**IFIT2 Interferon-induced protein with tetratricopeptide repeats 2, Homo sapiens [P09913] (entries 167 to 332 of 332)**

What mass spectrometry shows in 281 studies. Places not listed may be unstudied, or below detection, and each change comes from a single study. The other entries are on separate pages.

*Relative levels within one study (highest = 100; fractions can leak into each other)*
NCI-H1975 cells 100, A431 cells 83, SK-MEL-2 cells 25, LPS141 cells 21
Panc 10.05 cells 100, SW1990 cells 16, PANC-1 cells 10, HPAC cells 10, down to MIA PaCa-2 cells 1

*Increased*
6 Gy irradiation (48 h) vs untreated, in PBRM1 knockout cells [human 1BR3-hTERT immortalized fibroblasts]: 2.1x (n=2)
gefitinib (24 h) vs untreated, both with control siRNA [human A431 epidermoid carcinoma cells]: 1.3x (n=3)
gefitinib (48 h) vs untreated, both with control siRNA [human A431 epidermoid carcinoma cells]: 1.7x (n=3)
NS1 G184R vs NS1 G184 virus (F103/M106 background) [human A549 cells]: 54x (n=6)
NS1 G184R vs NS1 G184 virus (dsRNA-binding mutant, F103/M106 background) [human A549 cells]: 69x (n=6)
interferon alpha (500 U/mL, 16 h) vs untreated, in eGFP-expressing cells [human A549 cells with doxycycline-induced expression of a V5-tagged protein]: quantified only in eGFP IFN (n=3)
bleomycin (60 ug/mL, 72 h) vs DMSO control [human A549 lung adenocarcinoma cells]: 1.8x (n=5)
influenza A virus infection (18 h) vs mock [human A549 cells]: 22x (n=3)
IFN-beta deltaS13 vs wild-type IFN-beta, both at 1x dose [human A549 lung epithelial cells carrying an ISG15-promoter Renilla reporter (AIR cells)]: 6.8x (n=3)
nsp15 H235A EndoU mutant vs wild-type SARS-CoV-2 (48 h) [human stem cell-derived lung alveolar type II epithelial cells]: 5.7x (n=3)
nsp15 H235A EndoU mutant vs wild-type SARS-CoV-2 (72 h) [human stem cell-derived lung alveolar type II epithelial cells]: 9.9x (n=3)
nsp15 K290A EndoU mutant vs wild-type SARS-CoV-2 (72 h) [human stem cell-derived lung alveolar type II epithelial cells]: 14x (n=3)
TGS1 knockdown vs control shRNA [human acute myeloid leukaemia cells]: 4.6x (n=3)
EBV infection (2 days) vs uninfected [primary B cells isolated from human peripheral blood and cultured]: 4.7x (n=3)
EBV infection (4 days) vs uninfected [primary B cells isolated from human peripheral blood and cultured]: 4.6x (n=3)
EBV infection (7 days) vs uninfected [primary B cells isolated from human peripheral blood and cultured]: 3.3x (n=3)
EBV infection (14 days) vs uninfected [primary B cells isolated from human peripheral blood and cultured]: 2.8x (n=3)
EBV infection (28 days) vs uninfected [primary B cells isolated from human peripheral blood and cultured]: 2.9x (n=3)
chronic granulomatous disease vs healthy [purified blood neutrophil granulocytes from humans]: 3.6x (n=5)
triple-negative breast tumor vs matched adjacent non-tumor tissue [surgically resected breast tissue from patients with triple-negative breast cancer]: 2x (n=9)
BT-549 triple-negative breast cancer cells vs non-tumorigenic MCF-10A cells [human BT-549 breast cancer cells vs human MCF-10A breast epithelial cells]: 4.5x (n=9)
RS-35d (20 µM, 24 h) vs DMSO vehicle [human BxPC-3 pancreatic ductal adenocarcinoma cells]: quantified only in RS-35d (n=3)
TNFa-mix vs untreated [human Caco-2 cells]: quantified only in TNFa-mix (n=6)
SARS-CoV-2 infection (24 h) vs mock [human Caco-2 cells]: 3.1x (n=3)
ancestral SARS-CoV-2 (3 days) vs UV-inactivated ancestral virus [human Calu-3 lung adenocarcinoma cells]: 4.6x (n=3)
ancestral SARS-CoV-2 (3 days) vs not infected [human Calu-3 lung adenocarcinoma cells]: 4.8x (n=3)
alpha variant SARS-CoV-2 (3 days) vs not infected [human Calu-3 lung adenocarcinoma cells]: 4.5x (n=3)
ancestral SARS-CoV-2 (7 days) vs UV-inactivated ancestral virus [human Calu-3 lung adenocarcinoma cells]: 3.2x (n=3); this study has 2 more such comparisons
interferon gamma vs untreated [cultured human cardiac endothelial cells]: 7.8x (n=3)
100 U interferon-beta vs vehicle at time point 6 [primary human CD4 T cells]: 6.8x (n=4)
1000 U interferon-beta vs vehicle at time point 6 [primary human CD4 T cells]: 6.5x (n=4)
100 U interferon-beta vs vehicle at time point 7 [primary human CD4 T cells]: 9.5x (n=4)
1000 U interferon-beta vs vehicle at time point 7 [primary human CD4 T cells]: 9.7x (n=4)
Torin vs DMSO [cultured human cells (FamC set)]: 1.6x (n=4)
Torin vs DMSO [cultured human cells (FamB set)]: 1.9x (n=4)
Torin plus ATR inhibitor vs Torin alone [cultured human cells (FamB set)]: 1.7x (n=4)
STM METTL3 inhibitor vs DMSO [secreted proteins in conditioned medium of cultured human cells]: 1.8x (n=4)
STM METTL3 inhibitor vs DMSO [cultured human cells]: 1.8x (n=4)
LIN28B siRNA vs non-targeting control siRNA [human Daoy medulloblastoma cells]: 3x (n=3)
doxycycline-induced anti-PRSS35 shRNA vs anti-PRSS35 shRNA without doxycycline (DMSO) [extracellular matrix purified from cultured human dermal fibroblasts with inducible shRNA, treated with sorbitol]: 1.9x (n=3)
Sendai virus infection vs uninfected [subcellular fractions of human fibroblast cells]: 3.9x (n=3)
Sendai virus (4 h) vs uninfected [human fibroblast cells]: 2.9x (n=2)
Sendai virus (6 h) vs uninfected [human fibroblast cells]: 7.8x (n=2)
Sendai virus (8 h) vs uninfected [human fibroblast cells]: 13x (n=2)
HSV-1 infection 36 h vs 0 h [human gingival fibroblasts cultured in vitro]: 36x (n=3)
HSV-1 infection 48 h vs 0 h [human gingival fibroblasts cultured in vitro]: 32x (n=3)
HSV-1 infection 72 h vs 0 h [human gingival fibroblasts cultured in vitro]: 33x (n=3)
YRDC knockdown vs control knockdown, both in high threonine medium [human GSC456 glioblastoma stem cells]: 2.1x (n=4)
IL-1β vs vehicle control [human HaCaT keratinocyte cell pellets]: 2.1x (n=5)
USP18 knockout vs wild type, both treated with IFN [human HAP1 cells]: 580x (n=3)
non-peripartum cardiomyopathy vs healthy donors [left ventricular myocardium of adult women]: 1.5x (n=4)
HCMV infection (48 h) vs mock, in wild-type cells [human HFF-1 foreskin fibroblasts]: 950x (n=4)
HCMV infection (72 h) vs mock, in wild-type cells [human HFF-1 foreskin fibroblasts]: 790x (n=4)
HCMV infection (48 h) vs mock, in ZAP knockout cells [human HFF-1 foreskin fibroblasts]: 1100x (n=4)
HCMV infection (72 h) vs mock, in ZAP knockout cells [human HFF-1 foreskin fibroblasts]: 190x (n=4)
MG132 (from 2 h after infection) vs no MG132, in vaccinia virus infection at 12 h [human HFFF-TERT fibroblasts]: 4.5x (n=3)
MVA infection (4 h) vs mock-infected [human HFFF-TERT telomerase-immortalised foreskin fibroblasts]: 2.1x (n=2)
MVA infection (8 h) vs mock-infected [human HFFF-TERT telomerase-immortalised foreskin fibroblasts]: 2.3x (n=2)
MVA infection (12 h) vs mock-infected [human HFFF-TERT telomerase-immortalised foreskin fibroblasts]: 2.1x (n=2)
MVA infection (18 h) vs mock-infected [human HFFF-TERT telomerase-immortalised foreskin fibroblasts]: 2.6x (n=2); this study has 2 more such comparisons
Torin2 (24 h) vs DMSO [human HMC3 microglial cells]: 5.7x (n=3)
LYN knockout vs wild type [secreted proteins in serum-free conditioned medium of human HS-5 bone marrow stromal cells]: quantified only in LYN KO (n=3)
interferon gamma vs untreated [cultured human umbilical vein endothelial cells]: 14x (n=3)
replicative senescent vs proliferative [NP-40-insoluble fraction of human IMR90 lung fibroblasts]: 2.3x (n=4)
replicative senescent vs proliferative, both ATP-supplemented [NP-40-insoluble fraction of human IMR90 lung fibroblasts]: 2x (n=4)
serum starvation (0.01% FBS, 1 day) vs complete medium [proliferative early-passage human IMR90 lung fibroblasts]: quantified only in Starvation (n=3)
8 uM Bortezomib (4 h) vs untreated, senescent cells [human IMR90 lung fibroblasts]: quantified only in Senescent + Bortezomib (n=4)
TNFα and IL-1β stimulation (7 days) vs unstimulated [small extracellular vesicles from the supernatant of human iPSC-derived astrocytes]: quantified only in TNFα+IL-1β D7 (n=5)
passage 0 vs day 17 of differentiation [human induced pluripotent stem cells differentiated into keratinocytes in culture]: 2.7x (n=5)
IFNγ plus LPS vs IL-4 (48 h) [macrophages differentiated from human induced pluripotent stem cells]: quantified only in M1 IFNγ+LPS (n=3)
LPS (6 h) vs unstimulated [human iPSC-derived macrophages (KOLF2 line) differentiated in culture]: 6.7x (n=3)
LPS (24 h) vs unstimulated [human iPSC-derived macrophages (KOLF2 line) differentiated in culture]: 2.8x (n=3)
apical-out suspension culture vs Matrigel culture, both in differentiation medium for 6 days [human jejunal enteroids derived from adult stem cells]: quantified only in Apical-out enteroids (n=4)
differentiation day 1 (24 h) vs proliferating myoblasts (day -1) [immortalized human KM155C25 skeletal muscle satellite cells]: 1.4x (n=3)
differentiation day 2 (48 h) vs proliferating myoblasts (day -1) [immortalized human KM155C25 skeletal muscle satellite cells]: 1.6x (n=3)
differentiation day 3 (72 h) vs proliferating myoblasts (day -1) [immortalized human KM155C25 skeletal muscle satellite cells]: 2.8x (n=3)
differentiation day 4 (96 h) vs proliferating myoblasts (day -1) [immortalized human KM155C25 skeletal muscle satellite cells]: 5.1x (n=3)
palbociclib (7 days) vs DMSO, in serum-containing medium [human MDA-MB-231 breast cancer cells]: 6x (n=2)
palbociclib (7 days) vs DMSO, serum-free medium for the last 24 h [human MDA-MB-231 breast cancer cells]: 4.2x (n=3)
palbociclib (7 days) vs DMSO [serum-free culture medium of human MDA-MB-231 breast cancer cells]: 2.1x (n=3)
MDA-MB-231 triple-negative breast cancer cells vs non-tumorigenic MCF-10A cells [human MDA-MB-231 breast cancer cells vs human MCF-10A breast epithelial cells]: 6.1x (n=9)
radioresistant vs parental (radiosensitive) [human MDA-MB-231 triple-negative breast cancer cells]: 12x (n=3)
cytokine treatment vs untreated [human melanoma cells (total cell lysate)]: 38x (n=3)
doxycycline-induced EWSR1-FLI1 knockdown vs untreated [human MHH-ES-1 Ewing sarcoma cells with doxycycline-inducible EWSR1-FLI1 shRNA]: 2.9x (n=3)
M1 polarization (LPS + IFN-gamma) vs M2 polarization (IL-4 + IL-13) [in vitro polarized macrophages derived from blood monocytes of healthy donors]: 120x (n=3)
HSV-2 infection (16 h) vs mock infection [monocyte-derived mature dendritic cells generated in culture from human blood]: quantified only in HSV-2 16 h (n=3)
Zika virus Pf13 (48 h) vs mock-infected [human primary myoblasts from quadriceps muscle]: quantified only in Pf13 48 h (n=3)
SARS-CoV-2 infection (72 h) vs mock infection [primary human nasal epithelial cells differentiated at air-liquid interface]: 28x (n=6)
IFN-γ (48 h) vs no IFN-γ, both with negative control siRNA [human NCI-H1944 lung adenocarcinoma cells]: 1.3x (n=3)
IFN-γ (48 h) vs no IFN-γ, both with PTP4A1 siRNA [human NCI-H1944 lung adenocarcinoma cells]: 1.3x (n=3)
DOT1L inhibitor vs DMSO [human OCI-Ly8 diffuse large B cell lymphoma cells]: 1.5x (n=4)
DOT1L inhibitor plus EZH2 inhibitor vs DMSO [human OCI-Ly8 diffuse large B cell lymphoma cells]: 2.7x (n=4)
ATG9A knockout vs sgGAL4 control [human OVCAR-8 ovarian cancer cells]: 4.7x (n=3)
sotorasib plus JWJ-01-306 vs sotorasib alone (3 days) [human pancreatic ductal adenocarcinoma cells]: 1.7x (n=3)
sotorasib plus JWJ-01-306 vs sotorasib alone (5 days) [human pancreatic ductal adenocarcinoma cells]: 1.9x (n=3)
500 nM brequinar (7 days) vs DMSO [human PaTu-8902 pancreatic cancer cells]: 1.5x (n=3)
day 3 vs day 0 of neuronal induction, 2D culture [human ReNcell neural stem cells differentiated into neurons]: 2.8x (n=2)
day 8 vs day 0 of neuronal induction, 2D culture [human ReNcell neural stem cells differentiated into neurons]: 5.4x (n=2)
day 18 vs day 0 of neuronal induction, 2D culture [human ReNcell neural stem cells differentiated into neurons]: 4.2x (n=2)
day 3 vs day 0 of neuronal induction, 3D culture [human ReNcell neural stem cells differentiated into neurons]: 2.9x (n=2); this study has 2 more such comparisons
palbociclib 6 days vs 2 days [human RPE1 cells arrested in G1 with palbociclib]: 1.5x (n=3)
CTCF degradation by IAA (12 h) vs untreated [human SEM B-cell acute lymphoblastic leukemia cells carrying an auxin-inducible degron on CTCF]: 1.4x (n=3)
CTCF degradation by IAA (24 h) vs untreated [human SEM B-cell acute lymphoblastic leukemia cells carrying an auxin-inducible degron on CTCF]: 1.7x (n=3)
CTCF degradation by IAA (48 h) vs untreated [human SEM B-cell acute lymphoblastic leukemia cells carrying an auxin-inducible degron on CTCF]: 1.9x (n=3)
10 µM TCBPA vs DMSO (8 days) [in vitro differentiated human SGBS adipocytes]: 2.2x (n=4)
differentiation for 10 days vs undifferentiated, wild type [human SH-SY5Y neuroblastoma cells]: 21x (n=3)
Japanese encephalitis virus infection vs mock [human SK-N-SH neuroblastoma cells]: quantified only in JEV (n=3)
500 nM decitabine vs untreated [human SKOV3-IP1 ovarian cancer cells]: quantified only in decitabine (n=3)
early-onset Alzheimer's disease vs age-matched cognitively unimpaired younger controls [post-mortem middle temporal lobe grey matter from human donors]: 1.7x (n=11)
Semliki Forest virus infection vs mock [human THP-1 cells]: quantified only in SFV infected (n=4)
interferon alpha (10 ng/mL, 16 h) vs untreated [human THP-1 monocytic cells]: 4x (n=3)
LPS (100 ng/ml, 8 h) vs unstimulated [PMA-differentiated human THP-1 cells expressing dCas9-KRAB (CRISPRi)]: 18x (n=6)
MVA infection (4 h) vs mock-infected (4 h) [PMA-differentiated human THP-1 macrophages]: 2.6x (n=2)
MVA infection (12 h) vs mock-infected (12 h) [PMA-differentiated human THP-1 macrophages]: 24x (n=2)
MVA infection with cytosine arabinoside (12 h) vs mock-infected (12 h) [PMA-differentiated human THP-1 macrophages]: 26x (n=2)
heat-inactivated MVA (12 h) vs mock-infected (12 h) [PMA-differentiated human THP-1 macrophages]: 36x (n=2)
LPS + IFNγ (48 h) vs PBS control [PMA-differentiated human THP-1 macrophages]: 24x (n=4)
M1-like polarization (IFN-gamma + LPS) vs M0 macrophages [PMA-differentiated human THP-1 macrophages]: quantified only in M1 (n=3)
tRNALeu(TAA) transfection vs no tRNA, both with 100 nM camptothecin [human TOV-112D ovarian cancer cells treated with transfection reagent]: 29x (n=3)
32 °C vs 37 °C in non-silencing control cells [human U-2 OS osteosarcoma cells]: quantified only in control 32 °C (n=4)

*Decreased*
ITM2B knockdown vs control [migrasomes purified from human 786-O renal carcinoma cells]: 1.5x (n=3)
osteogenic induction for 14 days vs growth medium (day 0), mock control cells [human ASC/TERT1 adipose-derived mesenchymal stem cells carrying an empty vector]: 6.9x (n=3)
osteogenic induction for 14 days vs growth medium (day 0), control shRNA cells [human ASC/TERT1 adipose-derived mesenchymal stem cells carrying a control shRNA vector]: 7.9x (n=3)
chloroquine vs untreated, both DDI2 knockout [human Hap1 cells]: 2.8x (n=2)
gefitinib-resistant HCC827/GR vs parental HCC827 [human HCC827 lung adenocarcinoma cells]: 40x (n=3)
vaccinia virus 4 h vs 18 h mock [human HFFF-TERT fibroblasts]: 1.6x (n=3)
vaccinia virus 6 h vs 18 h mock [human HFFF-TERT fibroblasts]: 2.4x (n=3)
vaccinia virus 8 h vs 18 h mock [human HFFF-TERT fibroblasts]: 2.5x (n=3)
vaccinia virus 12 h vs 18 h mock [human HFFF-TERT fibroblasts]: 3.1x (n=3)
vaccinia virus 18 h vs 18 h mock [human HFFF-TERT fibroblasts]: 3.3x (n=3)
iPSC 201B7 vs parental dermal fibroblasts [human induced pluripotent stem cells 201B7 vs human dermal fibroblasts HDF1388 in culture]: quantified only in Fibroblasts (n=3)
PUM2 siRNA vs non-targeting siRNA [human KGN granulosa tumor cells]: 3.7x (n=3)
hepatocellular carcinoma tumor vs adjacent non-tumor tissue [liver tissue from patients with hepatocellular carcinoma]: 5.8x (n=124)
hepatocellular carcinoma tumor vs matched adjacent non-tumor tissue [liver tissue of hepatocellular carcinoma patients]: 2.2x (n=8)
LNCaP prostate cancer cells vs benign RWPE-1 cells, both in MEM [human LNCaP prostate cancer cells vs human RWPE-1 benign prostate epithelial cells]: 21x (n=3)
TGF-β1 vs untreated [human LX-2 hepatic stellate cell line lysates]: 1.6x (n=6)
PLXNB2 siRNA knockdown vs control siRNA, both as clusters [human MDA-MB-231 breast cancer cells]: 1.5x (n=3)
M2a (M-CSF, then IL-4 and IL-13) vs M1 (GM-CSF, then LPS and IFN-γ) [primary human monocyte-derived macrophages differentiated in vitro from blood CD14+ monocytes]: 38x (n=4)
M2c (M-CSF, then IL-10) vs M1 (GM-CSF, then LPS and IFN-γ) [primary human monocyte-derived macrophages differentiated in vitro from blood CD14+ monocytes]: quantified only in M1 (n=4)
vvDD-IL15 vaccinia virus infection vs mock [human PANC-1 pancreatic carcinoma cells]: 2.2x (n=4)
vvDD-IL2 vaccinia virus infection vs mock [human PANC-1 pancreatic carcinoma cells]: 2x (n=4)
RMC-7977 (24 h) vs DMSO [human PANC-1 pancreatic cancer cells]: 1.6x (n=3)
PC3 prostate cancer cells vs benign RWPE-1 cells, both in MEM [human PC3 prostate cancer cells vs human RWPE-1 benign prostate epithelial cells]: 3.4x (n=3)
compound T (48 h) vs DMSO [human PC3 cells]: 1.8x (n=3)
STAU1 knockdown vs control [human RD embryonal rhabdomyosarcoma cells]: 2.8x (n=3)
enlarged cells vs contact-inhibited cells, both in palbociclib for 6 days [human RPE1 cells arrested in G1 with palbociclib]: 1.8x (n=3)
KSFM vs MEM culture medium in RWPE-1 cells [human RWPE-1 benign prostate epithelial cells]: 12x (n=3)
CDS2 knockout vs control sgRNA [human SK-MEL-2 melanoma cells]: 1.6x (n=4)
GPX1 shRNA knockdown vs non-targeting control shRNA [human T-5H-FC#1 myxoid liposarcoma model cells transduced with lentiviral shRNA, grown as adherent monolayer cultures]: 3x (n=3)
2-bromopalmitate vs DMSO vehicle [PMA-differentiated human THP-1 macrophages stimulated with LPS and IFNγ for 3 h]: 2.5x (n=3)
TBXT-inhibiting DARPin D4 vs control DARPin E3_5, both with non-targeting sgRNA [human UM-Chor1 chordoma cells expressing Cas9]: 1.9x (n=3)
TBXT-inhibiting DARPin D4 vs control DARPin E3_5, both with IGFBP3 knockout [human UM-Chor1 chordoma cells expressing Cas9]: 1.7x (n=3)
RAD23B siRNA vs non-targeting control siRNA, in etoposide-induced senescent cells [human WI-38 fibroblasts made senescent by etoposide treatment]: 1.3x (n=4)

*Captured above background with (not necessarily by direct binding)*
wild-type (2 h) CK1α pull-down vs CK1α knockout [anti-CK1α immunoprecipitates from human cultured cells]: quantified only in WT 2 h (n=4)
full-length MAVS-FLAG pull-down vs eDHFR-FLAG control [anti-FLAG pull-downs from human HEK293T cells]: quantified only in MAVS full-length (n=3)
Flag-p62 pull-down vs empty vector pull-down [anti-Flag pull-downs from human HEK293T cells]: 12x (n=3)
poly(A:U) vs poly(U) [nucleic acid affinity pull-downs from lysates of human THP-1 cells]: quantified only in poly(A:U) (n=4)
5' cap0 dsRNA vs 5' hydroxyl dsRNA [nucleic acid affinity pull-downs from lysates of human THP-1 cells]: quantified only in dsRNA-CAP0 (n=4)
APEX2-ULK1 wild type vs APEX2 alone, both tethered to mitochondria [APEX2 proximity-labelling streptavidin pull-downs from human U2OS Flp-In T-REx cells expressing mitochondria-anchored FRB-FIS1]: quantified only in ULK1 wild-type (n=3)

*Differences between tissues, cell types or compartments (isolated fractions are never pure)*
membrane/organelle fraction vs cytosol, resting cells [Homo sapiens CD4+ T cells]: 2x lower (n=3)
fibroblasts vs iPSCs [Homo sapiens]: 12x higher (n=3)

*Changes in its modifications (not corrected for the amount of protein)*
K158 GlyGly(K) remnant of ubiquitin and ISG15 conjugation (P09913): ISG15 knockdown vs control [lipid droplets isolated from oleic acid-treated, Mycobacterium tuberculosis-infected human THP-1 macrophages]: 1.9x lower (n=3)
K167 GlyGly(K) remnant of ubiquitin and ISG15 conjugation (P09913): ISG15 knockdown vs control [lipid droplets isolated from oleic acid-treated, Mycobacterium tuberculosis-infected human THP-1 macrophages]: 2.5x lower (n=3)
K255 GlyGly(K) remnant of ubiquitin and ISG15 conjugation (P09913): ISG15 knockdown vs control [lipid droplets isolated from oleic acid-treated, Mycobacterium tuberculosis-infected human THP-1 macrophages]: 2x lower (n=3)